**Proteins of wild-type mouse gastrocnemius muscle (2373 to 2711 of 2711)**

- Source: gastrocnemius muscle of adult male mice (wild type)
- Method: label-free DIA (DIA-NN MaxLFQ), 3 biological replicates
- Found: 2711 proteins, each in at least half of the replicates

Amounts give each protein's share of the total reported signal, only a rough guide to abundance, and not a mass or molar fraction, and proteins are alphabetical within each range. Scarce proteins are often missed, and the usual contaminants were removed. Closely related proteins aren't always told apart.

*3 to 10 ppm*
- Abcd3 (ATP-binding cassette sub-family D member 3)
- Acsf3 (Malonate--CoA ligase ACSF3, mitochondrial)
- Adpgk (ADP-dependent glucokinase)
- Akap12 (A-kinase anchor protein 12)
- Alpl (Alkaline phosphatase, tissue-nonspecific isozyme)
- Ap1g1 (AP-1 complex subunit gamma-1)
- Ass1 (Argininosuccinate synthase)
- Atg16l1 (Autophagy-related protein 16-1)
- Atg7 (Ubiquitin-like modifier-activating enzyme ATG7)
- Atp2b4 (Plasma membrane calcium-transporting ATPase 4)
- Bclaf1 (Bcl-2-associated transcription factor 1)
- Brox (BRO1 domain-containing protein BROX)
- C5 (Complement C5)
- Ca14 (Carbonic anhydrase 14)
- Cbr3 (Carbonyl reductase [NADPH] 3)
- Ccdc127 (Coiled-coil domain-containing protein 127)
- Ccdc51 (Mitochondrial potassium channel)
- Chmp5 (Charged multivesicular body protein 5)
- Chtop (Chromatin target of PRMT1 protein)
- Ciapin1 (Anamorsin)
- Cox7a2l (Cytochrome c oxidase subunit 7A2-like, mitochondrial)
- Ctnna1 (Catenin alpha-1)
- Cuedc1 (CUE domain-containing protein 1)
- Dcakd (Dephospho-CoA kinase domain-containing protein)
- Dctn5 (Dynactin subunit 5)
- Dcun1d1 (DCN1-like protein 1)
- Ddah1 (N(G),N(G)-dimethylarginine dimethylaminohydrolase 1)
- Ddrgk1 (DDRGK domain-containing protein 1)
- Ddx46 (Probable ATP-dependent RNA helicase DDX46)
- Dnaaf5 (Dynein axonemal assembly factor 5)
- Dnaja1 (DnaJ homolog subfamily A member 1)
- Dnajc7 (DnaJ homolog subfamily C member 7)
- Dnase1l1 (Deoxyribonuclease-1-like 1)
- Ear2 (Eosinophil cationic protein 2)
- Efhd2 (EF-hand domain-containing protein D2)
- Efl1 (Elongation factor-like GTPase 1)
- Eif3m (Eukaryotic translation initiation factor 3 subunit M)
- Elac2 (Zinc phosphodiesterase ELAC protein 2)
- Epm2aip1 (EPM2A-interacting protein 1)
- Ergic1 (Endoplasmic reticulum-Golgi intermediate compartment protein 1)
- Ero1a (ERO1-like protein alpha)
- Fam98a (Protein FAM98A)
- Fam98b (Protein FAM98B)
- Fastkd2 (FAST kinase domain-containing protein 2, mitochondrial)
- Fbln1 (Fibulin-1)
- Fdxr (NADPH:adrenodoxin oxidoreductase, mitochondrial)
- Ganc (Neutral alpha-glucosidase C)
- Gar1 (H/ACA ribonucleoprotein complex subunit 1)
- Gdpd1 (Lysophospholipase D GDPD1)
- Gpam (Glycerol-3-phosphate acyltransferase 1, mitochondrial)
- Hnrnpul1 (Heterogeneous nuclear ribonucleoprotein U-like protein 1)
- Hscb (Iron-sulfur cluster co-chaperone protein HscB)
- Hsd17b12 (Very-long-chain 3-oxoacyl-CoA reductase)
- Igf2r (Cation-independent mannose-6-phosphate receptor)
- Ipo4 (Importin-4)
- Itsn1 (Intersectin-1)
- Jup (Junction plakoglobin)
- Kank2 (KN motif and ankyrin repeat domain-containing protein 2)
- Khk (Ketohexokinase)
- Klkb1 (Plasma kallikrein)
- Lamtor1 (Ragulator complex protein LAMTOR1)
- Lamtor2 (Ragulator complex protein LAMTOR2)
- Lims1 (LIM and senescent cell antigen-like-containing domain protein 1)
- Lmod2 (Leiomodin-2)
- Lrp1 (Prolow-density lipoprotein receptor-related protein 1)
- Luc7l2 (Putative RNA-binding protein Luc7-like 2)
- Ly6c1 (Lymphocyte antigen 6C1)
- Lyrm4 (LYR motif-containing protein 4)
- Map1b (Microtubule-associated protein 1B)
- Marcks (Myristoylated alanine-rich C-kinase substrate)
- Mief1 (Mitochondrial dynamics protein MID51)
- Minpp1 (Multiple inositol polyphosphate phosphatase 1)
- Mpp1 (55 kDa erythrocyte membrane protein)
- Mrpl15 (Large ribosomal subunit protein uL15m)
- Mrpl49 (Large ribosomal subunit protein mL49)
- Mrpl55 (Large ribosomal subunit protein mL55)
- Mrps17 (Small ribosomal subunit protein uS17m)
- Mrps21 (Small ribosomal subunit protein bS21m)
- Mrps35 (Small ribosomal subunit protein mS35)
- Msrb2 (Methionine-R-sulfoxide reductase B2, mitochondrial)
- Mthfd2 (Bifunctional methylenetetrahydrofolate dehydrogenase/cyclohydrolase, mitochondrial)
- Mycbp (c-Myc-binding protein)
- Myo1b (Unconventional myosin-Ib)
- Naga (Alpha-N-acetylgalactosaminidase)
- Nes (Nestin)
- Nln (Neurolysin, mitochondrial)
- Nolc1 (Nucleolar and coiled-body phosphoprotein 1)
- Nrbp1 (Nuclear receptor-binding protein)
- Nudt13 (NAD(P)H pyrophosphatase NUDT13, mitochondrial)
- Nudt8 (Mitochondrial coenzyme A diphosphatase NUDT8)
- Nudt9 (ADP-ribose pyrophosphatase, mitochondrial)
- Numa1 (Nuclear mitotic apparatus protein 1)
- Nup210 (Nuclear pore membrane glycoprotein 210)
- Obsl1 (Obscurin-like protein 1)
- Odr4 (Protein odr-4 homolog)
- Otud4 (OTU domain-containing protein 4)
- Oxnad1 (Oxidoreductase NAD-binding domain-containing protein 1)
- P01660 (Ig kappa chain V-III region PC 3741/TEPC 111)
- Papln (Papilin)
- Pck2 (Phosphoenolpyruvate carboxykinase [GTP], mitochondrial)
- Pitpnb (Phosphatidylinositol transfer protein beta isoform)
- Podn (Podocan)
- Pon2 (Serum paraoxonase/arylesterase 2)
- Ppcs (Phosphopantothenate--cysteine ligase)
- Ppm1f (Protein phosphatase 1F)
- Ppp2r5c (Serine/threonine-protein phosphatase 2A 56 kDa regulatory subunit gamma isoform)
- Prkaa1 (5'-AMP-activated protein kinase catalytic subunit alpha-1)
- Prpsap2 (Phosphoribosyl pyrophosphate synthase-associated protein 2)
- Psmg2 (Proteasome assembly chaperone 2)
- Ranbp3 (Ran-binding protein 3)
- Rbm39 (RNA-binding protein 39)
- Rhog (Rho-related GTP-binding protein RhoG)
- Rilpl1 (RILP-like protein 1)
- Rnf126 (E3 ubiquitin-protein ligase RNF126)
- Rnf170 (E3 ubiquitin-protein ligase RNF170)
- Sap18 (Histone deacetylase complex subunit SAP18)
- Sars2 (Serine--tRNA ligase, mitochondrial)
- Septin4 (Septin-4)
- Serpina3m (Serine protease inhibitor A3M)
- Sh2b1 (SH2B adapter protein 1)
- Sirt3 (NAD-dependent protein deacetylase sirtuin-3)
- Smc3 (Structural maintenance of chromosomes protein 3)
- Smoc2 (SPARC-related modular calcium-binding protein 2)
- Smpd2 (Sphingomyelin phosphodiesterase 2)
- Smu1 (WD40 repeat-containing protein SMU1)
- Sncg (Gamma-synuclein)
- Snrpa1 (U2 small nuclear ribonucleoprotein A')
- Snx1 (Sorting nexin-1)
- Srrt (Serrate RNA effector molecule homolog)
- St3gal6 (Type 2 lactosamine alpha-2,3-sialyltransferase)
- Stradb (STE20-related kinase adapter protein beta)
- Sts (Steryl-sulfatase)
- Stx12 (Syntaxin-12)
- Sun1 (SUN domain-containing protein 1)
- Supv3l1 (ATP-dependent RNA helicase SUPV3L1, mitochondrial)
- Tapbp (Tapasin)
- Tbcd (Tubulin-specific chaperone D)
- Tdrd3 (Tudor domain-containing protein 3)
- Tex264 (Testis-expressed protein 264 homolog)
- Tial1 (Nucleolysin TIAR)
- Timm10b (Mitochondrial import inner membrane translocase subunit Tim10 B)
- Timm8b (Mitochondrial import inner membrane translocase subunit Tim8 B)
- Tm9sf4 (Transmembrane 9 superfamily member 4)
- Tmlhe (Trimethyllysine dioxygenase, mitochondrial)
- Tnpo2 (Transportin-2)
- Tns2 (Tensin-2)
- Tomm22 (Mitochondrial import receptor subunit TOM22 homolog)
- Top1 (DNA topoisomerase 1)
- Tpsb2 (Tryptase beta-2)
- Tra2b (Transformer-2 protein homolog beta)
- Tubb3 (Tubulin beta-3 chain)
- Ube3c (Ubiquitin-protein ligase E3C)
- Ube4a (Ubiquitin conjugation factor E4 A)
- Ubl4a (Ubiquitin-like protein 4A)
- Urod (Uroporphyrinogen decarboxylase)
- Usp19 (Ubiquitin carboxyl-terminal hydrolase 19)
- Vac14 (Protein VAC14 homolog)
- Vps4a (Vacuolar protein sorting-associated protein 4A)

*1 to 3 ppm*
- Abcb1a (ATP-dependent translocase ABCB1)
- Abhd12 (Lysophosphatidylserine lipase ABHD12)
- Acsf2 (Medium-chain acyl-CoA ligase ACSF2, mitochondrial)
- Adck1 (AarF domain-containing protein kinase 1)
- Agrn (Agrin)
- Aldh1a2 (Retinal dehydrogenase 2)
- Aldh9a1 (4-trimethylaminobutyraldehyde dehydrogenase)
- Ano6 (Anoctamin-6)
- Arl2 (ADP-ribosylation factor-like protein 2)
- Aspa (Aspartoacylase)
- Atxn10 (Ataxin-10)
- Bag1 (BAG family molecular chaperone regulator 1)
- Cacybp (Calcyclin-binding protein)
- Cad (Multifunctional protein CAD)
- Ccar2 (Cell cycle and apoptosis regulator protein 2)
- Ccdc90b (Coiled-coil domain-containing protein 90B, mitochondrial)
- Cd300lg (CMRF35-like molecule 9)
- Ckap4 (Cytoskeleton-associated protein 4)
- Clcc1 (Chloride channel CLIC-like protein 1)
- Cmc1 (COX assembly mitochondrial protein homolog)
- Cnn2 (Calponin-2)
- Cnpy2 (Protein canopy homolog 2)
- Colgalt1 (Procollagen galactosyltransferase 1)
- Commd2 (COMM domain-containing protein 2)
- Copg2 (Coatomer subunit gamma-2)
- Cox20 (Cytochrome c oxidase assembly protein COX20, mitochondrial)
- Ctnnb1 (Catenin beta-1)
- Cyp4b1 (Cytochrome P450 4B1)
- D17h6s53e (Uncharacterized protein C6orf47 homolog)
- Dcaf7 (DDB1- and CUL4-associated factor 7)
- Dhps (Deoxyhypusine synthase)
- Dnajc10 (DnaJ homolog subfamily C member 10)
- Dnajc19 (Mitochondrial import inner membrane translocase subunit TIM14)
- Dym (Dymeclin)
- Eef2k (Eukaryotic elongation factor 2 kinase)
- Eif2b4 (Translation initiation factor eIF2B subunit delta)
- Endod1 (Endonuclease domain-containing 1 protein)
- Enpep (Glutamyl aminopeptidase)
- F12 (Coagulation factor XII)
- Fbln2 (Fibulin-2)
- Fmc1 (Protein FMC1 homolog)
- Fn3krp (Ketosamine-3-kinase)
- Gna13 (Guanine nucleotide-binding protein subunit alpha-13)
- Gnpat (Dihydroxyacetone phosphate acyltransferase)
- Gnpda2 (Glucosamine-6-phosphate deaminase 2)
- Grwd1 (Glutamate-rich WD repeat-containing protein 1)
- Gstt3 (Glutathione S-transferase theta-3)
- Gtpbp1 (GTP-binding protein 1)
- Guf1 (Translation factor Guf1, mitochondrial)
- Hdgfl3 (Hepatoma-derived growth factor-related protein 3)
- Hip1 (Huntingtin-interacting protein 1)
- Hmbs (Porphobilinogen deaminase)
- Hprt1 (Hypoxanthine-guanine phosphoribosyltransferase)
- Hsd17b11 (Estradiol 17-beta-dehydrogenase 11)
- Ighv1-62-3/Ighv1-72 (Ig heavy chain V region 1-62-3)
- Iigp1 (Interferon-inducible GTPase 1)
- Inpp5a (Inositol polyphosphate-5-phosphatase A)
- Insr (Insulin receptor)
- Itgav (Integrin alpha-V)
- Lama5 (Laminin subunit alpha-5)
- Lgals9 (Galectin-9)
- Lias (Lipoyl synthase, mitochondrial)
- Lipe (Hormone-sensitive lipase)
- Lrrc57 (Leucine-rich repeat-containing protein 57)
- Lsm12 (Protein LSM12)
- Lsp1 (Lymphocyte-specific protein 1)
- Lyn (Tyrosine-protein kinase Lyn)
- Mia3 (Transport and Golgi organization protein 1 homolog)
- Mogs (Mannosyl-oligosaccharide glucosidase)
- Mrpl2 (Large ribosomal subunit protein uL2m)
- Mrpl32 (Large ribosomal subunit protein bL32m)
- Mrpl48 (Large ribosomal subunit protein mL48)
- Mrps11 (Small ribosomal subunit protein uS11m)
- Mrps16 (Small ribosomal subunit protein bS16m)
- Mrps6 (Small ribosomal subunit protein bS6m)
- Mrps7 (Small ribosomal subunit protein uS7m)
- Mrps9 (Small ribosomal subunit protein uS9m)
- Mt2 (Metallothionein-2)
- Mtpap (Poly(A) RNA polymerase, mitochondrial)
- Naa20 (N-alpha-acetyltransferase 20)
- Naa30 (N-alpha-acetyltransferase 30)
- Naalad2 (N-acetylated-alpha-linked acidic dipeptidase 2)
- Nagk (N-acetyl-D-glucosamine kinase)
- Ndrg3 (Protein NDRG3)
- Nr3c1 (Glucocorticoid receptor)
- Nup62 (Nuclear pore glycoprotein p62)
- Pacs2 (Phosphofurin acidic cluster sorting protein 2)
- Pars2 (Probable proline--tRNA ligase, mitochondrial)
- Pcm1 (Pericentriolar material 1 protein)
- Pdcd6 (Programmed cell death protein 6)
- Pgrmc1 (Membrane-associated progesterone receptor component 1)
- Phgdh (D-3-phosphoglycerate dehydrogenase)
- Pip5k1a (Phosphatidylinositol 4-phosphate 5-kinase type-1 alpha)
- Plcd1 (1-phosphatidylinositol 4,5-bisphosphate phosphodiesterase delta-1)
- Plpp7 (Inactive phospholipid phosphatase 7)
- Pnkp (Bifunctional polynucleotide phosphatase/kinase)
- Polr2b (DNA-directed RNA polymerase II subunit RPB2)
- Polr2h (DNA-directed RNA polymerases I, II, and III subunit RPABC3)
- Ppp1r2 (Protein phosphatase inhibitor 2)
- Ppp6r2 (Serine/threonine-protein phosphatase 6 regulatory subunit 2)
- Prpf8 (Pre-mRNA-processing-splicing factor 8)
- Ptbp3 (Polypyrimidine tract-binding protein 3)
- Ptpmt1 (Phosphatidylglycerophosphatase and protein-tyrosine phosphatase 1)
- Puf60 (Poly(U)-binding-splicing factor PUF60)
- Qsox1 (Sulfhydryl oxidase 1)
- Rae1 (mRNA export factor)
- Rangap1 (Ran GTPase-activating protein 1)
- Rasip1 (Ras-interacting protein 1)
- Rbfox2/Rbfox1 (RNA binding protein fox-1 homolog 2)
- Rufy1 (RUN and FYVE domain-containing protein 1)
- Sbf1 (Myotubularin-related protein 5)
- Sbspon (Somatomedin-B and thrombospondin type-1 domain-containing protein)
- Scfd1 (Sec1 family domain-containing protein 1)
- Sec11a (Signal peptidase complex catalytic subunit SEC11A)
- Sec24a (Protein transport protein Sec24A)
- Selenow (Selenoprotein W)
- Senp8 (Sentrin-specific protease 8)
- Septin8 (Septin-8)
- Serpina6 (Corticosteroid-binding globulin)
- Serping1 (Plasma protease C1 inhibitor)
- Setd3 (Actin-histidine N-methyltransferase)
- Sf3a2 (Splicing factor 3A subunit 2)
- Sf3b6 (Splicing factor 3B subunit 6)
- Slain2 (SLAIN motif-containing protein 2)
- Slc25a32 (Solute carrier family 25 member 32)
- Snap23 (Synaptosomal-associated protein 23)
- Snx6 (Sorting nexin-6)
- Sod3 (Extracellular superoxide dismutase [Cu-Zn])
- Spta1 (Spectrin alpha chain, erythrocytic 1)
- Srp14 (Signal recognition particle 14 kDa protein)
- Srrm1 (Serine/arginine repetitive matrix protein 1)
- Srsf6/Srsf4 (Serine/arginine-rich splicing factor 6)
- Stam (Signal transducing adapter molecule 1)
- Stat3 (Signal transducer and activator of transcription 3)
- Stk38l (Serine/threonine-protein kinase 38-like)
- Stxbp1 (Syntaxin-binding protein 1)
- Surf1 (Surfeit locus protein 1)
- Susd2 (Sushi domain-containing protein 2)
- Tbc1d15 (TBC1 domain family member 15)
- Tbc1d22a (TBC1 domain family member 22A)
- Tbc1d4 (TBC1 domain family member 4)
- Tcof1 (Treacle protein)
- Tefm (Transcription elongation factor, mitochondrial)
- Tgfb1i1 (Transforming growth factor beta-1-induced transcript 1 protein)
- Thnsl1 (Threonine synthase-like 1)
- Timmdc1 (Complex I assembly factor TIMMDC1, mitochondrial)
- Tmem160 (Transmembrane protein 160)
- Tmem201 (Transmembrane protein 201)
- Top2b (DNA topoisomerase 2-beta)
- Tor1b (Torsin-1B)
- Tpbgl (Trophoblast glycoprotein-like)
- Trim16 (Tripartite motif-containing protein 16)
- Tsc2 (Tuberin)
- U2af1 (Splicing factor U2AF 35 kDa subunit)
- Ube2g1 (Ubiquitin-conjugating enzyme E2 G1)
- Ubqln4 (Ubiquilin-4)
- Ubr1 (E3 ubiquitin-protein ligase UBR1)
- Ubxn4 (UBX domain-containing protein 4)
- Uevld (Ubiquitin-conjugating enzyme E2 variant 3)
- Uprt (Uracil phosphoribosyltransferase homolog)
- Vldlr (Very low-density lipoprotein receptor)
- Vps13c (Intermembrane lipid transfer protein VPS13C)
- Wars2 (Tryptophan--tRNA ligase, mitochondrial)
- Wnk1 (Serine/threonine-protein kinase WNK1)
- Xpnpep3 (Xaa-Pro aminopeptidase 3)
- Zc3h15 (Zinc finger CCCH domain-containing protein 15)
- Zer1 (Protein zer-1 homolog)
- Zng1 (Zinc-regulated GTPase metalloprotein activator 1)

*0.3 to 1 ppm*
- Angptl7 (Angiopoietin-related protein 7)
- B4gat1 (Beta-1,4-glucuronyltransferase 1)
- Gcat (2-amino-3-ketobutyrate coenzyme A ligase, mitochondrial)
- Iglc2/Iglc3 (Ig lambda-2 chain C region)
- Mt1 (Metallothionein-1)
- Nifk (MKI67 FHA domain-interacting nucleolar phosphoprotein)
- Pcnt (Pericentrin)
- Rrp12 (RRP12-like protein)
- Smad2 (Mothers against decapentaplegic homolog 2)
- Tjp2 (Tight junction protein 2)
- Tm9sf2 (Transmembrane 9 superfamily member 2)
- Xrcc6 (X-ray repair cross-complementing protein 6)
- Yy1 (Transcriptional repressor protein YY1)